**IP6K2, Inositol hexakisphosphate kinase 2 in Homo sapiens [Q9UHH9]**

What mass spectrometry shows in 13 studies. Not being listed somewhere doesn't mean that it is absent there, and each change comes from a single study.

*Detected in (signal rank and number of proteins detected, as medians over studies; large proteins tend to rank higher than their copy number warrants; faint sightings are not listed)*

- MAST109 cells	#4900 of 8700 (1 study)
- induced pluripotent stem cells	#4800 of 8000 (1 study)
- Jurkat cells	#4900 of 7700 (1 study)
- Mast97 cells	#5300 of 8700 (1 study)
- KCNR cells	#5300 of 8700 (1 study)
- SH-SY5Y cells	#5400 of 8700 (1 study)
- HT-29 cells	#5200 of 7500 (1 study)
- PC-3 cells	#6000 of 9000 (1 study)
- LNCaP cells	#6000 of 8800 (1 study)
- HCT116 cells	#6800 of 11000 (1 study)

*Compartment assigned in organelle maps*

- cytosol (UniProt gives nucleus)	NCI-H2009 cells

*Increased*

- EBV infection (2 days) vs uninfected — primary B cells isolated from human peripheral blood and cultured — 3.8× (n=3)
- EBV infection (4 days) vs uninfected — primary B cells isolated from human peripheral blood and cultured — 2.5× (n=3)
- EBV infection (7 days) vs uninfected — primary B cells isolated from human peripheral blood and cultured — 2.9× (n=3)
- EBV infection (14 days) vs uninfected — primary B cells isolated from human peripheral blood and cultured — 2.8× (n=3)
- EBV infection (28 days) vs uninfected — primary B cells isolated from human peripheral blood and cultured — 2.7× (n=3)
- 8 uM Bortezomib (4 h) vs untreated, proliferative cells — human IMR90 lung fibroblasts — 4.9× (n=4)
- 8 uM Bortezomib (4 h) vs untreated, senescent cells — human IMR90 lung fibroblasts — 3.9× (n=4)
- CTCF degradation by IAA (24 h) vs untreated — human SEM B-cell acute lymphoblastic leukemia cells carrying an auxin-inducible degron on CTCF — 1.3× (n=3)
- differentiation for 10 days vs undifferentiated, wild type — human SH-SY5Y neuroblastoma cells — 1.8× (n=3)

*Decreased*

- compound T (48 h) vs DMSO — human LNCaP cells — quantified only in LNCaP DMSO (n=3)
- compound T (48 h) vs DMSO — human PC3 cells — quantified only in PC3 DMSO (n=3)

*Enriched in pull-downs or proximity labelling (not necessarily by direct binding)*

- BioID-Myc-EYA4 pull-down vs BioID-Myc alone — streptavidin pull-downs of biotinylated proteins from human HEK293T cells expressing BioID-Myc constructs — quantified only in BioID-EYA4 (n=4)

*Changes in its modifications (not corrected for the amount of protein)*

- S281 phosphorylation (Q9UHH9): 30 min anti-IgM stimulation vs unstimulated, both with DMSO solvent — human BL-2 Burkitt lymphoma cells — 1.4× higher (n=2)